# Metabolites in extracts of Penicillium atrosanguineum cultures grown in potato dextrose broth

The filamentous fungus Penicillium atrosanguineum was grown for 11 days in potato dextrose broth, and extracts of the cultures were analysed by LC-MS/MS. The study examines what switches on production of phoenicin, a red bibenzoquinone pigment that several wild-type Penicillium species make in large amounts only under certain growth conditions. Compounds were named by matching their fragment spectra to reference libraries.

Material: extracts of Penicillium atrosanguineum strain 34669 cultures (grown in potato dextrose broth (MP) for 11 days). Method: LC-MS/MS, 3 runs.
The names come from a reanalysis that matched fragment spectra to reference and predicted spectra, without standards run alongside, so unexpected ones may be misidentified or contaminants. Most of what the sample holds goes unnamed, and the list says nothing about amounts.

  Anthranilic acid [identified in 3 of 3 runs]
  Cyclo(His-Pro) [identified in 3 of 3 runs]
  Valylphenylalanine [identified in 3 of 3 runs]
  Tryptoquivaline Q [identified in 2 of 3 runs]

Anthranilic acid is a building block of fungal quinazoline alkaloids such as the tryptoquivalines, which are assembled from anthranilic acid, tryptophan and other amino acids. Tryptoquivalines are best known from Aspergillus, so the match to tryptoquivaline Q is tentative. The dipeptides may come partly from the potato-based medium rather than from the fungus.